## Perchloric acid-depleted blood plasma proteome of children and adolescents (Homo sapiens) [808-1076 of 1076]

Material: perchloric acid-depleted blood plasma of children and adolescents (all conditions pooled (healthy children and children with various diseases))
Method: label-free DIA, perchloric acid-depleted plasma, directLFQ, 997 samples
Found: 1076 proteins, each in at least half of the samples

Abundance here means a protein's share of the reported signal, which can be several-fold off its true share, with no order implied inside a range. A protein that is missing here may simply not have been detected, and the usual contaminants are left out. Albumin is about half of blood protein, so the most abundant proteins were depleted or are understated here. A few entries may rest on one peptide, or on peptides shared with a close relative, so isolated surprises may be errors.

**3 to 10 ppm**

| gene name | name |
| --- | --- |
| ADAM9 | Disintegrin and metalloproteinase domain-containing protein 9 |
| ARFIP1 | Arfaptin-1 |
| CA2 | Carbonic anhydrase 2 |
| CD163 | Scavenger receptor cysteine-rich type 1 protein M130 |
| DBI | Acyl-CoA-binding protein |
| DTD1 | D-aminoacyl-tRNA deacylase 1 |
| FGFBP2 | Fibroblast growth factor-binding protein 2 |
| GKN1 | Gastrokine-1 |
| IGHV3-73 | Immunoglobulin heavy variable 3-73 |
| IGKV2-40/IGKV2D-40 | Immunoglobulin kappa variable 2-40 |
| KREMEN1 | Kremen protein 1 |
| LDHB | L-lactate dehydrogenase B chain |
| LXN | Latexin |
| LY6H | Lymphocyte antigen 6H |
| NPHP4 | Nephrocystin-4 |
| PILRA | Paired immunoglobulin-like type 2 receptor alpha |
| PRG2 | Bone marrow proteoglycan |
| SPPL2A | Signal peptide peptidase-like 2A |
| TFPI | Tissue factor pathway inhibitor |
| TUBA1C | Tubulin alpha-1C chain |
| VAPA | Vesicle-associated membrane protein-associated protein A |

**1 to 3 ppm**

| gene | protein |
| --- | --- |
| ACYP2 | Acylphosphatase-2 |
| ADAM17 | Disintegrin and metalloproteinase domain-containing protein 17 |
| ADAMTS2 | A disintegrin and metalloproteinase with thrombospondin motifs 2 |
| ADGRA2 | Adhesion G protein-coupled receptor A2 |
| ADGRE1 | Adhesion G protein-coupled receptor E1 |
| ADGRG1 | Adhesion G-protein coupled receptor G1 |
| AMZ2 | Archaemetzincin-2 |
| APOBR | Apolipoprotein B receptor |
| APP | Amyloid-beta precursor protein |
| ARHGEF38 | Rho guanine nucleotide exchange factor 38 |
| ATP6AP1 | V-type proton ATPase subunit S1 |
| BLMH | Bleomycin hydrolase |
| BPIFA1 | BPI fold-containing family A member 1 |
| BST2 | Bone marrow stromal antigen 2 |
| C3orf85 | Uncharacterized protein C3orf85 |
| CCDC86 | Coiled-coil domain-containing protein 86 |
| CCL21 | C-C motif chemokine 21 |
| CCL24 | C-C motif chemokine 24 |
| CCL5 | C-C motif chemokine 5 |
| CD22 | B-cell receptor CD22 |
| CD27 | CD27 antigen |
| CD36 | Platelet glycoprotein 4 |
| CD6 | T-cell differentiation antigen CD6 |
| CD82 | CD82 antigen |
| CD99 | CD99 antigen |
| CDH1 | Cadherin-1 |
| CETP | Cholesteryl ester transfer protein |
| CHST13 | Carbohydrate sulfotransferase 13 |
| CLCA2 | Calcium-activated chloride channel regulator 2 |
| CLCA4 | Calcium-activated chloride channel regulator 4 |
| CLN5 | Bis(monoacylglycero)phosphate synthase CLN5 |
| CNTN4 | Contactin-4 |
| COL4A1 | Collagen alpha-1(IV) chain |
| COL6A2 | Collagen alpha-2(VI) chain |
| COL9A2 | Collagen alpha-2(IX) chain |
| CREB3L3 | Cyclic AMP-responsive element-binding protein 3-like protein 3 |
| CRISP3 | Cysteine-rich secretory protein 3 |
| CRTAC1 | Cartilage acidic protein 1 |
| CSN2 | Beta-casein |
| CST7 | Cystatin-F |
| CXCL10 | C-X-C motif chemokine 10 |
| CXCL2 | C-X-C motif chemokine 2 |
| CYTL1 | Cytokine-like protein 1 |
| DAP | Death-associated protein 1 |
| DEFA5 | Defensin alpha 5 |
| DEFB1 | Beta-defensin 1 |
| DPP4 | Dipeptidyl peptidase 4 |
| DSG2 | Desmoglein-2 |
| DSG3 | Desmoglein-3 |
| DYNC1I2 | Cytoplasmic dynein 1 intermediate chain 2 |
| EFNA1 | Ephrin-A1 |
| EIF5A/EIF5AL1/EIF5A2 | Eukaryotic translation initiation factor 5A-1 |
| ELANE | Neutrophil elastase |
| ENSA | Alpha-endosulfine |
| EPB41 | Protein 4.1 |
| EPB41L2 | Band 4.1-like protein 2 |
| EPDR1 | Mammalian ependymin-related protein 1 |
| F13A1 | Coagulation factor XIII A chain |
| F7 | Coagulation factor VII |
| FAM174A | Membrane protein FAM174A |
| FAM234A | Protein FAM234A |
| FBN2 | Fibrillin-2 |
| FCAMR | High affinity immunoglobulin alpha and immunoglobulin mu Fc receptor |
| FLOT1 | Flotillin-1 |
| FLOT2 | Flotillin-2 |
| FURIN | Furin |
| FXYD2 | Sodium/potassium-transporting ATPase subunit gamma |
| FZD8 | Frizzled-8 |
| GALNT5 | Polypeptide N-acetylgalactosaminyltransferase 5 |
| GIP | Gastric inhibitory polypeptide |
| HRC | Sarcoplasmic reticulum histidine-rich calcium-binding protein |
| HSP90B1 | Endoplasmin |
| HSPA5 | Endoplasmic reticulum chaperone BiP |
| IBSP | Integrin-binding sialoprotein |
| IGFLR1 | IGF-like family receptor 1 |
| IGHV2-26 | Immunoglobulin heavy variable 2-26 |
| IGHV3-13 | Immunoglobulin heavy variable 3-13 |
| IGHV3-38-3 | Probable non-functional immunoglobulin heavy variable 3-38-3 |
| IGHV4-28 | Immunoglobulin heavy variable 4-28 |
| IGHV5-10-1 | Immunoglobulin heavy variable 5-10-1 |
| IGLC1 | Immunoglobulin lambda constant 1 |
| IGLV6-57 | Immunoglobulin lambda variable 6-57 |
| IGLV7-43 | Immunoglobulin lambda variable 7-43 |
| IL3RA | Interleukin-3 receptor subunit alpha |
| ITM2B | Integral membrane protein 2B |
| KCT2 | Keratinocyte-associated transmembrane protein 2 |
| KIR2DS4 | Killer cell immunoglobulin-like receptor 2DS4 |
| LAMC1 | Laminin subunit gamma-1 |
| LAMP3 | Lysosome-associated membrane glycoprotein 3 |
| LGALSL | Galectin-related protein |
| LRRC20 | Leucine-rich repeat-containing protein 20 |
| LTF | Lactotransferrin |
| LYPD2 | Ly6/PLAUR domain-containing protein 2 |
| MALSU1 | Mitochondrial assembly of ribosomal large subunit protein 1 |
| MAN1A1 | Mannosyl-oligosaccharide 1,2-alpha-mannosidase IA |
| MDK | Midkine |
| MED25 | Mediator of RNA polymerase II transcription subunit 25 |
| MFAP5 | Microfibrillar-associated protein 5 |
| MGAT1 | Alpha-1,3-mannosyl-glycoprotein 2-beta-N-acetylglucosaminyltransferase |
| MIF | Macrophage migration inhibitory factor |
| MSMP | Prostate-associated microseminoprotein |
| MSN | Moesin |
| MSR1 | Macrophage scavenger receptor types I and II |
| MUCL1 | Mucin-like protein 1 |
| MXRA7 | Matrix-remodeling-associated protein 7 |
| NAGPA | N-acetylglucosamine-1-phosphodiester alpha-N-acetylglucosaminidase |
| NCAN | Neurocan core protein |
| NCSTN | Nicastrin |
| NRP1 | Neuropilin-1 |
| OIT3 | Oncoprotein-induced transcript 3 protein |
| PCSK6 | Proprotein convertase subtilisin/kexin type 6 |
| PCYOX1 | Prenylcysteine oxidase 1 |
| PDAP1 | 28 kDa heat- and acid-stable phosphoprotein |
| PDGFB | Platelet-derived growth factor subunit B |
| PDGFD | Platelet-derived growth factor D |
| PDGFRA | Platelet-derived growth factor receptor alpha |
| PDLIM1 | PDZ and LIM domain protein 1 |
| PGLYRP1 | Peptidoglycan recognition protein 1 |
| PKHD1L1 | Fibrocystin-L |
| PKM | Pyruvate kinase PKM |
| PKP1 | Plakophilin-1 |
| PLA2G1B | Phospholipase A2 |
| PLXNC1 | Plexin-C1 |
| PNPLA8 | Calcium-independent phospholipase A2-gamma |
| PON3 | Serum paraoxonase/lactonase 3 |
| PPIB | Peptidyl-prolyl cis-trans isomerase B |
| PRDX2 | Peroxiredoxin-2 |
| PRND | Prion-like protein doppel |
| PTMS | Parathymosin |
| PTPRN2 | Receptor-type tyrosine-protein phosphatase N2 |
| PYM1 | Partner of Y14 and mago |
| RAN | GTP-binding nuclear protein Ran |
| REG1B | Lithostathine-1-beta |
| RNASE4 | Ribonuclease 4 |
| RNF149 | E3 ubiquitin-protein ligase RNF149 |
| RNF150 | RING finger protein 150 |
| ROR1 | Inactive tyrosine-protein kinase transmembrane receptor ROR1 |
| RPL29 | Large ribosomal subunit protein eL29 |
| RPL4 | Large ribosomal subunit protein uL4 |
| S100A4 | Protein S100-A4 |
| SAA1 | Serum amyloid A-1 protein |
| SERPINE2 | Glia-derived nexin |
| SEZ6L2 | Seizure 6-like protein 2 |
| SGCD | Delta-sarcoglycan |
| SGIP1 | SH3-containing GRB2-like protein 3-interacting protein 1 |
| SIGLEC7 | Sialic acid-binding Ig-like lectin 7 |
| SIGLEC9 | Sialic acid-binding Ig-like lectin 9 |
| SIRPB2 | Signal-regulatory protein beta-2 |
| SLC39A6 | Zinc transporter ZIP6 |
| SMOC1 | SPARC-related modular calcium-binding protein 1 |
| SOST | Sclerostin |
| SPON2 | Spondin-2 |
| SPP2 | Secreted phosphoprotein 24 |
| SPTBN1 | Spectrin beta chain, non-erythrocytic 1 |
| ST6GAL1 | Beta-galactoside alpha-2,6-sialyltransferase 1 |
| STOM | Stomatin |
| TAGLN2 | Transgelin-2 |
| TBC1D30 | TBC1 domain family member 30 |
| THPO | Thrombopoietin |
| TIMP2 | Metalloproteinase inhibitor 2 |
| TMEM108 | Transmembrane protein 108 |
| TMEM132C | Transmembrane protein 132C |
| TNFRSF1A | Tumor necrosis factor receptor superfamily member 1A |
| TNFRSF8 | Tumor necrosis factor receptor superfamily member 8 |
| TNMD | Tenomodulin |
| TNN | Tenascin-N |
| TPM1 | Tropomyosin alpha-1 chain |
| TUBB4A | Tubulin beta-4A chain |
| UFM1 | Ubiquitin-fold modifier 1 |
| URB1 | Nucleolar pre-ribosomal-associated protein 1 |
| VASP | Vasodilator-stimulated phosphoprotein |
| VSIG4 | V-set and immunoglobulin domain-containing protein 4 |
| VSTM1 | V-set and transmembrane domain-containing protein 1 |
| WDR31 | WD repeat-containing protein 31 |

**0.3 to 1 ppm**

| symbol | name |
| --- | --- |
| ABCA2 | ATP-binding cassette sub-family A member 2 |
| ADD2 | Beta-adducin |
| ADD3 | Gamma-adducin |
| AEBP1 | Adipocyte enhancer-binding protein 1 |
| AKAP12 | A-kinase anchor protein 12 |
| ANTXR1 | Anthrax toxin receptor 1 |
| ARHGAP45 | Rho GTPase-activating protein 45 |
| ARHGDIA | Rho GDP-dissociation inhibitor 1 |
| BAG3 | BAG family molecular chaperone regulator 3 |
| BTLA | B- and T-lymphocyte attenuator |
| CD160 | CD160 antigen |
| CD209 | CD209 antigen |
| CD37 | Leukocyte antigen CD37 |
| CHST12 | Carbohydrate sulfotransferase 12 |
| CKM | Creatine kinase M-type |
| COCH | Cochlin |
| COL6A1 | Collagen alpha-1(VI) chain |
| CORO1C | Coronin-1C |
| DCN | Decorin |
| EIF4B | Eukaryotic translation initiation factor 4B |
| EMILIN1 | EMILIN-1 |
| FBLN2 | Fibulin-2 |
| FBLN5 | Fibulin-5 |
| FCMR | Immunoglobulin mu Fc receptor |
| FYB1 | FYN-binding protein 1 |
| G6PD | Glucose-6-phosphate 1-dehydrogenase |
| GAST | Gastrin |
| GLIPR2 | Golgi-associated plant pathogenesis-related protein 1 |
| GNAS | Neuroendocrine secretory protein 55 |
| HAMP | Hepcidin |
| IGHV1-45 | Immunoglobulin heavy variable 1-45 |
| IGLV1-44 | Immunoglobulin lambda variable 1-44 |
| IL2RG | Cytokine receptor common subunit gamma |
| ILF3 | Interleukin enhancer-binding factor 3 |
| INHBE | Inhibin beta E chain |
| ITFG1 | T-cell immunomodulatory protein |
| KLK11 | Kallikrein-11 |
| LAMB2 | Laminin subunit beta-2 |
| LFNG | Beta-1,3-N-acetylglucosaminyltransferase lunatic fringe |
| LILRA5 | Leukocyte immunoglobulin-like receptor subfamily A member 5 |
| LIPG | Endothelial lipase |
| LMNA | Prelamin-A/C |
| LY9 | T-lymphocyte surface antigen Ly-9 |
| LY96 | Lymphocyte antigen 96 |
| MEGF10 | Multiple epidermal growth factor-like domains protein 10 |
| MIA3 | Transport and Golgi organization protein 1 homolog |
| MINDY1 | Ubiquitin carboxyl-terminal hydrolase MINDY-1 |
| MT1G | Metallothionein-1G |
| NHLRC3 | NHL repeat-containing protein 3 |
| NPPC | C-type natriuretic peptide |
| NRXN1 | Neurexin-1 |
| NRXN3 | Neurexin-3-beta |
| NXPH4 | Neurexophilin-4 |
| PEAR1 | Platelet endothelial aggregation receptor 1 |
| PLXNB1 | Plexin-B1 |
| PRRG4 | Transmembrane gamma-carboxyglutamic acid protein 4 |
| PTMA | Prothymosin alpha |
| PXDN | Peroxidasin homolog |
| RPL13 | Large ribosomal subunit protein eL13 |
| RPS14 | Small ribosomal subunit protein uS11 |
| SCG3 | Secretogranin-3 |
| SEPTIN9 | Septin-9 |
| SERPINB1 | Leukocyte elastase inhibitor |
| SFTPD | Pulmonary surfactant-associated protein D |
| SPINK9 | Serine protease inhibitor Kazal-type 9 |
| STC2 | Stanniocalcin-2 |
| TNFRSF13C | Tumor necrosis factor receptor superfamily member 13C |
| TNFRSF17 | Tumor necrosis factor receptor superfamily member 17 |
| TPBG | Trophoblast glycoprotein |
| WDR44 | WD repeat-containing protein 44 |
| WIPF1 | WAS/WASL-interacting protein family member 1 |

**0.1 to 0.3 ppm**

| gene name | protein |
| --- | --- |
| CGREF1 | Cell growth regulator with EF hand domain protein 1 |
| DKK3 | Dickkopf-related protein 3 |
| ECM2 | Extracellular matrix protein 2 |